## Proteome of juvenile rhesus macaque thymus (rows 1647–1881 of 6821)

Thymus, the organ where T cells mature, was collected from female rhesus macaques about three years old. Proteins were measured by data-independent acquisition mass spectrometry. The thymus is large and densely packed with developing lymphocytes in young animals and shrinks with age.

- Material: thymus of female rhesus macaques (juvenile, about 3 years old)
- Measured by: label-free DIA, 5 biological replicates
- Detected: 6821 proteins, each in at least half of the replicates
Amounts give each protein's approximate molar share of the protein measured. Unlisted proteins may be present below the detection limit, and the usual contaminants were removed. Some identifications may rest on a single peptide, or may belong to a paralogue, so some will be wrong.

| gene or accession | accession | description | abundance (ppm) | found in |
| --- | --- | --- | --- | --- |
| CD2AP | F7ELX5 | CD2 associated protein | 31 | 5/5 |
| STX7 | F7ATP9 | Syntaxin-7 | 31 | 5/5 |
| ATXN2L | F7FFJ8 | Ataxin 2 like | 31 | 5/5 |
| F7ESV5 | F7ESV5 |  | 31 | 5/5 |
| POLR2A | A0A1D5RJ13 | DNA-directed RNA polymerase subunit | 31 | 5/5 |
| LOC703365 | F7BG13 | Heterogeneous nuclear ribonucleoprotein H2 | 31 | 5/5 |
| KIFBP | F6SQP8 | Nucleolar RNA helicase 2 | 31 | 5/5 |
| UBE2D1 | A0A1D5R5P7 | CDGSH iron-sulfur domain-containing protein 1 | 31 | 5/5 |
| A0A1D5RFA2 | A0A1D5RFA2 |  | 31 | 5/5 |
| KIF5B | G7N1U0 | Kinesin-like protein | 31 | 5/5 |
| A0A1D5R4U3 | A0A1D5R4U3 |  | 31 | 5/5 |
| ICAM1 | G7NKZ5 | Intercellular adhesion molecule 1 | 31 | 5/5 |
| HEXA | F7GQ07 | Beta-hexosaminidase | 31 | 5/5 |
| STK39 | A0A1D5QYW9 | non-specific serine/threonine protein kinase | 31 | 5/5 |
| Mamu-DPA1 | A3F8Y1 | MHC class II antigen | 31 | 5/5 |
| DPY30 | F7GJI8 | Protein dpy-30 homolog | 31 | 5/5 |
| EGK_00589 | G7MFY5 | Ras-related GTP-binding protein | 31 | 5/5 |
| A0A1D5QY25 | A0A1D5QY25 |  | 31 | 5/5 |
| TMEM33 | F7H2H1 | Transmembrane protein 33 | 31 | 5/5 |
| A0A1D5QZG2 | A0A1D5QZG2 |  | 30 | 5/5 |
| TPP2 | F7FH37 | Tripeptidyl-peptidase 2 | 30 | 5/5 |
| ALDH7A1 | H9FV16 | Alpha-aminoadipic semialdehyde dehydrogenase | 30 | 5/5 |
| A0A1D5R6T2 | A0A1D5R6T2 |  | 30 | 5/5 |
| P3H2 | F6Y1C1 | procollagen-proline 3-dioxygenase | 30 | 4/5 |
| PRPS1 | H9FX80 | Ribose-phosphate pyrophosphokinase 1 | 30 | 5/5 |
| GALT | F7HA02 | Galactose-1-phosphate uridylyltransferase | 30 | 5/5 |
| RBM15 | F6V5Q1 | RNA-binding protein 15 | 30 | 5/5 |
| RBBP7 | F7GGZ7 | Histone-binding protein RBBP7 isoform 2 | 30 | 5/5 |
| A0A1D5R913 | A0A1D5R913 |  | 30 | 5/5 |
| HAT1 | F7F2T1 | Histone acetyltransferase type B catalytic subunit | 30 | 5/5 |
| CCS | F7FL64 | Copper chaperone for superoxide dismutase | 30 | 5/5 |
| GUSB | H9FTK4 | Beta-glucuronidase | 30 | 5/5 |
| PFDN6 | I0FNG3 | Prefoldin subunit 6 | 30 | 5/5 |
| EDC4 | F7HN31 | Enhancer of mRNA-decapping protein 4 | 30 | 5/5 |
| SREK1 | F7GRE7 | Splicing regulatory glutamic acid and lysine rich protein 1 | 30 | 5/5 |
| TBC1D1 | A0A1D5Q1Q0 | TBC1 domain family member 1 | 30 | 5/5 |
| PPP2R5C | A0A1D5R4Q2 | Serine/threonine-protein phosphatase 2A 56 kDa regulatory subunit | 30 | 5/5 |
| HK2 | F6Y855 | Hexokinase-2 | 30 | 5/5 |
| HCK | F7H8A7 | Tyrosine-protein kinase | 30 | 5/5 |
| RALB | A0A1D5R129 | small monomeric GTPase | 30 | 5/5 |
| C7orf44 | H9FX09 | Cytochrome c oxidase assembly factor 1 homolog | 30 | 5/5 |
| PDS5A | F6UEY4 | PDS5 cohesin associated factor A | 30 | 5/5 |
| F6PU89 | F6PU89 |  | 30 | 5/5 |
| MPDU1 | F6ZDI5 | Mannose-P-dolichol utilization defect 1 protein | 30 | 5/5 |
| EGK_09942 | G7NLX4 | Perilipin-4 | 30 | 5/5 |
| ATP6V0D1 | A0A1D5RDE4 | V-type proton ATPase subunit | 30 | 5/5 |
| PFAS | F7FV75 | Phosphoribosylformylglycinamidine synthase | 30 | 5/5 |
| DNAJB1 | H9FTU6 | DnaJ heat shock protein family (Hsp40) member B1 | 30 | 5/5 |
| A0A1D5RAQ9 | A0A1D5RAQ9 |  | 30 | 5/5 |
| NT5C2 | F7GXG1 | Cytosolic purine 5'-nucleotidase | 30 | 5/5 |
| SNX2 | F7CPF6 | Sorting nexin-2 | 30 | 5/5 |
| PAFAH1B1 | F7AE78 | Platelet-activating factor acetylhydrolase IB subunit alpha | 30 | 5/5 |
| TMT1A | F6X1K2 | Thiol methyltransferase 1A | 30 | 5/5 |
| HTRA2 | F6UNR7 | Serine protease HTRA2, mitochondrial | 30 | 5/5 |
| MYO1G | H9ZC89 | Myosin-Ig | 30 | 5/5 |
| RANGAP1 | F6XVQ7 | Ran GTPase-activating protein 1 | 30 | 5/5 |
| A0A1D5Q585 | A0A1D5Q585 |  | 30 | 5/5 |
| FARSB | H9ESI1 | Phenylalanine--tRNA ligase beta subunit | 30 | 5/5 |
| NCK1 | F7E0A3 | Cytoplasmic protein | 30 | 5/5 |
| THY1 | F7EW76 | Thy-1 membrane glycoprotein | 30 | 5/5 |
| YLPM1 | G7MYT7 | YLP motif-containing protein 1 | 30 | 5/5 |
| PTK2B | H9YW07 | Protein-tyrosine kinase 2-beta | 29 | 5/5 |
| MSH6 | F6UF63 | DNA mismatch repair protein | 29 | 5/5 |
| GAR1 | F7HTU1 | H/ACA ribonucleoprotein complex subunit | 29 | 5/5 |
| TMX4 | F7HDA1 | Thioredoxin related transmembrane protein 4 | 29 | 5/5 |
| AIMP2 | G7MNN1 | Aminoacyl tRNA synthase complex-interacting multifunctional protein 2 | 29 | 5/5 |
| NUDT6 | H9FG61 | Nucleoside diphosphate-linked moiety X motif 6 | 29 | 4/5 |
| PRC1 | A0A1D5Q056 | Protein regulator of cytokinesis 1 | 29 | 5/5 |
| TIMM9 | F6VUA9 | Mitochondrial import inner membrane translocase subunit | 29 | 5/5 |
| SEC61G | F7HPN8 | Protein transport protein Sec61 subunit gamma | 29 | 5/5 |
| TTC17 | A0A1D5RBT9 | Tetratricopeptide repeat protein 17 | 29 | 5/5 |
| CDKN1B | A0A1D5RC88 | Cyclin-dependent kinase inhibitor 1B | 29 | 5/5 |
| RGS10 | F7E433 | Regulator of G protein signaling 10 | 29 | 5/5 |
| PPP3CA | F6Q932 | Serine/threonine-protein phosphatase | 29 | 5/5 |
| CKM | F6ZLQ5 | Creatine kinase M-type | 29 | 5/5 |
| SRRM1 | A0A1D5R2S0 | Serine and arginine repetitive matrix 1 | 29 | 5/5 |
| SCO1 | F6SYX2 | Protein SCO1 homolog, mitochondrial | 29 | 5/5 |
| H9H442 | H9H442 |  | 29 | 5/5 |
| DKC1 | A0A1D5REQ8 | H/ACA ribonucleoprotein complex subunit DKC1 | 29 | 5/5 |
| NUDT3 | F6TQP3 | Small ribosomal subunit protein eS10 | 29 | 5/5 |
| A0A1D5QVR9 | A0A1D5QVR9 |  | 29 | 5/5 |
| F7H2Z6 | F7H2Z6 |  | 29 | 5/5 |
| SEC61B | F7B5P3 | Protein transport protein Sec61 subunit beta | 29 | 5/5 |
| ARHGEF7 | F7HJW1 | Rho guanine nucleotide exchange factor 7 | 29 | 5/5 |
| CAD | A0A1D5QNQ2 | Carbamoyl-phosphate synthetase 2, aspartate transcarbamylase, and dihydroorotase | 29 | 5/5 |
| C16H17orf49 | F7EYY4 | BPTF-associated chromatin complex component 1 | 29 | 5/5 |
| ZMYND11 | A0A1D5R9X9 | Zinc finger MYND-type containing 11 | 29 | 5/5 |
| G3BP1 | F7GTP0 | Ras GTPase-activating protein-binding protein 1 | 29 | 5/5 |
| A0A1D5RGR6 | A0A1D5RGR6 |  | 29 | 5/5 |
| AP1M1 | F7AVN6 | AP-1 complex subunit mu-1 | 29 | 5/5 |
| LUC7L3 | A0A1D5R0D5 | Luc7-like protein | 29 | 5/5 |
| COPB1 | G7NDV5 | Coatomer subunit beta | 29 | 5/5 |
| C5AR1 | F7H5Z6 | C5a anaphylatoxin chemotactic receptor 1 | 29 | 5/5 |
| F6Z9D7 | F6Z9D7 |  | 29 | 5/5 |
| F7CKN8 | F7CKN8 |  | 29 | 5/5 |
| F7AUM4 | F7AUM4 |  | 29 | 4/5 |
| PABPC4 | F6QKA5 | Polyadenylate-binding protein | 28 | 5/5 |
| SLC25A12 | F7F2U3 | Calcium-binding mitochondrial carrier protein Aralar1 | 28 | 5/5 |
| S100A9 | F7F8G8 | Protein S100 | 28 | 5/5 |
| GET4 | H9FVN4 | Golgi to ER traffic protein 4 homolog | 28 | 5/5 |
| A0A1D5RF16 | A0A1D5RF16 |  | 28 | 5/5 |
| MMUT | A0A1D5Q5J8 | Methylmalonyl-CoA mutase, mitochondrial | 28 | 5/5 |
| A0A1D5QG35 | A0A1D5QG35 |  | 28 | 5/5 |
| MRI1 | G7NLY1 | Methylthioribose-1-phosphate isomerase | 28 | 5/5 |
| A0A1D5QF29 | A0A1D5QF29 |  | 28 | 5/5 |
| EGK_00497 | G7MI82 | Importin subunit alpha | 28 | 5/5 |
| SNX5 | F7AE06 | Sorting nexin | 28 | 5/5 |
| CTNNBL1 | F7HE23 | Beta-catenin-like protein 1 | 28 | 5/5 |
| CSTF2T | F7G3K9 | Cleavage stimulation factor subunit 2 tau variant | 28 | 5/5 |
| A0A1D5Q1T9 | A0A1D5Q1T9 |  | 28 | 5/5 |
| ADI1 | F6QS54 | Acireductone dioxygenase | 28 | 5/5 |
| LOC711061 | F6Y3T8 | Alcohol dehydrogenase 1B (class I), beta polypeptide | 28 | 5/5 |
| OSTF1 | F7D3T7 | Osteoclast-stimulating factor 1 | 28 | 5/5 |
| UBQLN4 | F6R260 | Ubiquilin-4 | 28 | 5/5 |
| EGK_17115 | G7MVV3 | Dedicator of cytokinesis protein 2 | 28 | 5/5 |
| UBQLN1 | G7NGE8 | Ubiquilin 1 | 28 | 5/5 |
| PRPF40A | F7GA20 | Pre-mRNA-processing factor 40 homolog A | 28 | 5/5 |
| DNM1L | F7HK42 | Dynamin-1-like protein | 28 | 5/5 |
| LOC702125 | F7G6G0 | AAA+ ATPase domain-containing protein | 28 | 5/5 |
| AP2M1 | A0A1D5QBS6 | AP-2 complex subunit mu | 28 | 5/5 |
| SEC31A | H9FRF7 | Protein transport protein Sec31A | 28 | 5/5 |
| Mamu-DQB | B5M478 | MHC class II antigen | 28 | 5/5 |
| ADAR | A0A1D5QE96 | Double-stranded RNA-specific adenosine deaminase | 28 | 5/5 |
| EGK_17997 | G7MX19 | Ig-like domain-containing protein | 28 | 5/5 |
| F7A9S3 | F7A9S3 |  | 28 | 5/5 |
| A0A1D5RKZ4 | A0A1D5RKZ4 |  | 28 | 5/5 |
| PFDN2 | F6V169 | Prefoldin subunit 2 | 28 | 5/5 |
| A0A1D5QEX4 | A0A1D5QEX4 |  | 28 | 5/5 |
| SASH3 | A0A1D5R6I9 | SAM and SH3 domain containing 3 | 28 | 5/5 |
| MACROD1 | H9F507 | MACRO domain-containing protein 1 | 28 | 5/5 |
| A0A1D5QSP8 | A0A1D5QSP8 |  | 28 | 5/5 |
| USO1 | H9ERT9 | General vesicular transport factor p115 | 28 | 5/5 |
| NDUFA11 | H9EXV7 | NADH dehydrogenase [ubiquinone] 1 alpha subcomplex subunit 11 | 28 | 5/5 |
| A0A1D5RB04 | A0A1D5RB04 |  | 28 | 5/5 |
| A0A1D5Q1E8 | A0A1D5Q1E8 |  | 28 | 5/5 |
| CNN3 | F7G309 | Calponin | 28 | 5/5 |
| EGK_14023 | G7MM33 | Nicotinamide phosphoribosyltransferase | 28 | 5/5 |
| F6RUW5 | F6RUW5 |  | 27 | 5/5 |
| UMPS | F7H6L5 | Uridine 5'-monophosphate synthase | 27 | 5/5 |
| PABPC5 | H9FA41 | Polyadenylate-binding protein 5 | 27 | 5/5 |
| EGK_15423 | G7MQP8 | Histone deacetylase | 27 | 5/5 |
| EGK_06629 | G7NE74 | Nuclear pore complex protein Nup98-Nup96 | 27 | 5/5 |
| EGK_00472 | G7MI09 | Protein 4.1 | 27 | 5/5 |
| A0A1D5RAX2 | A0A1D5RAX2 |  | 27 | 5/5 |
| IPO7 | F7H1R6 | Importin 7 | 27 | 5/5 |
| YARS1 | G7MI96 | Tyrosine--tRNA ligase | 27 | 5/5 |
| ARHGEF6 | G7NRP9 | Rho guanine nucleotide exchange factor 6 | 27 | 5/5 |
| MECP2 | F7GKH5 | Methyl-CpG-binding protein 2 | 27 | 5/5 |
| RASAL3 | H9ZCI6 | RAS protein activator like-3 | 27 | 5/5 |
| PCYOX1 | F7HQU2 | Prenylcysteine oxidase 1 | 27 | 5/5 |
| LIMD2 | F7AIA7 | LIM domain containing 2 | 27 | 5/5 |
| AP2A1 | H9FQK7 | AP-2 complex subunit alpha | 27 | 5/5 |
| MYEF2 | A0A1D5QT48 | Myelin expression factor 2 | 27 | 5/5 |
| UROD | G7MGP2 | Uroporphyrinogen decarboxylase | 27 | 5/5 |
| GPD1L | H9ET42 | Glycerol-3-phosphate dehydrogenase [NAD(+)] | 27 | 5/5 |
| EGK_03638 | G7N6Y9 | LIM zinc-binding domain-containing protein | 27 | 5/5 |
| KCTD12 | H9F9Z8 | BTB/POZ domain-containing protein KCTD12 | 27 | 5/5 |
| EGK_17166 | G7MU17 | Clathrin light chain | 27 | 5/5 |
| ELF1 | F7B6D9 | E74 like ETS transcription factor 1 | 27 | 5/5 |
| EGK_12449 | G7NPI8 | DnaJ homolog subfamily A member 3, mitochondrial | 27 | 5/5 |
| STRN | F6YB73 | Striatin | 27 | 5/5 |
| A0A1D5QGA5 | A0A1D5QGA5 |  | 27 | 5/5 |
| RAPGEF1 | F7HBI2 | CRK SH3-binding GNRP | 27 | 5/5 |
| RBM17 | F6UDK4 | Splicing factor 45 | 27 | 5/5 |
| DBN1 | F6WFE7 | Drebrin | 27 | 5/5 |
| VPS4B | A0A1D5RI68 | vesicle-fusing ATPase | 27 | 5/5 |
| VAPB | F7ATW4 | VAMP associated protein B and C | 27 | 5/5 |
| GALM | F7GQT3 | Aldose 1-epimerase | 27 | 5/5 |
| STK24 | F7H3J5 | Serine/threonine-protein kinase 24 | 27 | 5/5 |
| APEH | F7G744 | Acylamino-acid-releasing enzyme | 27 | 5/5 |
| FIP1L1 | F7HS19 | Pre-mRNA 3'-end-processing factor FIP1 | 27 | 5/5 |
| A0A1D5QNU0 | A0A1D5QNU0 |  | 27 | 5/5 |
| EGK_14775 | G7MRP4 | (3R)-3-hydroxyacyl-CoA dehydrogenase | 27 | 5/5 |
| ACTR1B | A0A1D5Q1K4 | Actin related protein 1B | 27 | 5/5 |
| SERPINB8 | H9EWE1 | Serpin B8 isoform a | 27 | 5/5 |
| SWAP70 | F7HJZ8 | Switch-associated protein 70 | 27 | 5/5 |
| EGK_13616 | G7MP17 | General transcription factor II-I | 27 | 5/5 |
| LOC711174 | F7ABL3 | Large ribosomal subunit protein eL21 | 27 | 5/5 |
| F6UG50 | F6UG50 |  | 27 | 5/5 |
| F7ALB7 | F7ALB7 |  | 27 | 5/5 |
| EGK_04130 | G7N5B1 | Thioredoxin reductase 1, cytoplasmic | 27 | 5/5 |
| F7BC73 | F7BC73 | 15-oxoprostaglandin 13-reductase | 27 | 5/5 |
| FLOT1 | G7MRG3 | Flotillin | 27 | 5/5 |
| RBBP9 | A0A1D5QWQ3 | Serine hydrolase RBBP9 | 26 | 5/5 |
| ZNF616 | F7GLK7 | Zinc finger protein 616 | 26 | 5/5 |
| EGK_10180 | G7NLB9 | Deoxyribonuclease-2-alpha | 26 | 5/5 |
| F7GYA0 | F7GYA0 |  | 26 | 5/5 |
| GUK1 | F7GHX7 | Guanylate kinase | 26 | 5/5 |
| NECAP2 | F7G2X8 | NECAP endocytosis associated 2 | 26 | 5/5 |
| SON | F7GTY5 | SON DNA and RNA binding protein | 26 | 5/5 |
| A0A1D5Q263 | A0A1D5Q263 |  | 26 | 5/5 |
| MTAP | F6RQL9 | S-methyl-5'-thioadenosine phosphorylase | 26 | 5/5 |
| PAPSS1 | F7GNZ7 | Bifunctional 3'-phosphoadenosine 5'-phosphosulfate synthase 1 | 26 | 5/5 |
| EGK_04326 | G7N699 | GOLD domain-containing protein | 26 | 5/5 |
| PSMD13 | H9FXJ0 | 26S proteasome non-ATPase regulatory subunit 13 | 26 | 5/5 |
| SNX6 | F7FEN7 | Sorting nexin | 26 | 5/5 |
| PTK7 | F7G3Z5 | Inactive tyrosine-protein kinase 7 | 26 | 5/5 |
| PSMD12 | F6UPJ2 | 26S proteasome non-ATPase regulatory subunit 12 | 26 | 5/5 |
| F7D8B2 | F7D8B2 |  | 26 | 5/5 |
| A0A1D5Q3R0 | A0A1D5Q3R0 |  | 26 | 5/5 |
| OPA3 | I2CXP2 | Optic atrophy 3 protein isoform b | 26 | 5/5 |
| POLE3 | F7EVY7 | DNA polymerase epsilon subunit 3 | 26 | 5/5 |
| LRRC59 | F7HBZ3 | Leucine-rich repeat-containing protein 59 | 26 | 5/5 |
| EGK_03165 | G7N4C6 | Tetratricopeptide repeat protein 38 | 26 | 5/5 |
| MRPL45 | H9EXN4 | Large ribosomal subunit protein mL45 | 26 | 5/5 |
| A0A1D5Q9I3 | A0A1D5Q9I3 |  | 26 | 4/5 |
| EGK_08894 | G7NJA8 | Beta-2-glycoprotein 1 | 26 | 5/5 |
| LARS | H9ERZ9 | Leucine--tRNA ligase, cytoplasmic | 26 | 5/5 |
| RNF130 | A0A1D5QGV4 | Ring finger protein 130 | 26 | 5/5 |
| GGT5 | H9Z2M1 | Glutathione hydrolase 5 proenzyme | 26 | 5/5 |
| LOC694781 | G7NNJ0 | Uncharacterized protein | 26 | 5/5 |
| F6XPQ9 | F6XPQ9 |  | 26 | 5/5 |
| F6Q1W7 | F6Q1W7 |  | 26 | 5/5 |
| FARSA | A0A1D5Q1V6 | Phenylalanine--tRNA ligase alpha subunit | 26 | 5/5 |
| A0A1D5RKP9 | A0A1D5RKP9 |  | 26 | 5/5 |
| ARL8B | F7F1D7 | ADP-ribosylation factor-like protein 8B | 26 | 5/5 |
| EGK_06487 | G7NDX2 | Eukaryotic translation initiation factor 4 gamma 2 | 26 | 5/5 |
| RABIF | F6TLX9 | Guanine nucleotide exchange factor MSS4 | 26 | 5/5 |
| CDA | G7MHE0 | Cytidine deaminase | 26 | 5/5 |
| A0A1D5REF1 | A0A1D5REF1 |  | 26 | 5/5 |
| H9FRU4 | H9FRU4 |  | 26 | 5/5 |
| CP | F7GFB4 | Ceruloplasmin | 26 | 5/5 |
| MED13L | F7FWX5 | Mediator of RNA polymerase II transcription subunit 13 | 26 | 5/5 |
| EGK_18377 | G7MYT2 | Iron-sulfur cluster assembly 2 homolog, mitochondrial | 26 | 5/5 |
| A0A1D5QYN4 | A0A1D5QYN4 |  | 26 | 5/5 |
| C14H11orf68 | A0A1D5QRN8 | Basophilic leukemia-expressed protein Bles03 | 26 | 5/5 |
| LSM12 | A0A1D5QNK6 | LSM12 homolog | 26 | 5/5 |
| VRK1 | F7F549 | Serine/threonine-protein kinase VRK1 | 26 | 5/5 |
| F7GSN5 | F7GSN5 |  | 26 | 5/5 |
| SERPINH1 | F7D5P2 | Serpin H1 | 26 | 5/5 |
| EIF5B | A0A1D5Q0Z8 | Eukaryotic translation initiation factor 5B | 26 | 5/5 |
| F7FXC0 | F7FXC0 |  | 26 | 5/5 |
| TSC22D1 | H9ZEV3 | TSC22 domain family protein 1 | 26 | 5/5 |
| STK4 | A4K2T0 | Serine/threonine-protein kinase 4 | 26 | 5/5 |
| ACACB | H9F7K7 | acetyl-CoA carboxylase | 26 | 5/5 |